rlmN Dual-specificity RNA methyltransferase RlmN, Pseudomonas putida

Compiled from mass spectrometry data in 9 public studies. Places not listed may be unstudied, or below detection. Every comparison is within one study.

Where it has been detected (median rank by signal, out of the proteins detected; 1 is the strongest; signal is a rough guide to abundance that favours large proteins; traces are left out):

cultured cells — rank 960 of 2000 (9 studies, middle half 780 to 1000)

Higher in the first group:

Pseudomonas putida KT2440 cells | 50 uM PQQ vs DMSO, start-phase culture | 1.6-fold (n=4)
genome-reduced Pseudomonas putida KT2440 SEM1.4 cells grown on acetate minimal medium | gacA E197K and fabB L77P double mutant vs parental strain, both grown in 100 mM acetate | 2.3-fold (n=4)

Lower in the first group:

Pseudomonas putida KT2440 engineered strain 2595 | 24 h vs 8 h in deepwell plates | 4-fold (n=3)
Pseudomonas putida KT2440 engineered strain 2595 | 48 h vs 8 h in deepwell plates | 14-fold (n=3)
Pseudomonas putida KT2440 engineered strain 2595 | 48 h vs 8 h in tubes | 8.6-fold (n=3)
Pseudomonas putida KT2440 cells in early exponential growth | 30 mM NaF vs no NaF in PP_3125 deletion | 2.1-fold (n=3)
Pseudomonas putida KT2440 cells in early exponential growth | 0.2 mM NaF vs no NaF in crcB deletion | 1.7-fold (n=3)